== Glycine max LOC100798307, Uncharacterized protein [A0A0R0KKU3] ==

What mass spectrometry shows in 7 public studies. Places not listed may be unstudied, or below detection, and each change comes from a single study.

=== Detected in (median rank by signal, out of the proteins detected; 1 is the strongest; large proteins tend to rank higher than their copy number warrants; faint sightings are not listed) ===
leaf	#39 of 1900 (3 studies, 30 to 580)
alternative protein food	#60 of 4300 (1 study)
radicle	#520 of 3100 (1 study)
leaf (Glycine max with Tetranychus urticae)	#510 of 840 (1 study)
seed	#1100 of 3500 (1 study)
root	#1600 of 5500 (1 study)